Title: Tetraspanin (BV898_00737), Hypsibius exemplaris [A0A1W0XEM5]

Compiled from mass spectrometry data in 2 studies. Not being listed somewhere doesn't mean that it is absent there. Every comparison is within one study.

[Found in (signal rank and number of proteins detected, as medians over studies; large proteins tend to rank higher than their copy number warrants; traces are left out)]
- whole organism: #47 of 2700 (1 study)
- whole body: #1100 of 1700 (1 study)

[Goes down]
- whole adult Hypsibius exemplaris tardigrades; 500 Gy gamma irradiation with 18 h recovery vs untreated: 6.6-fold (n=3)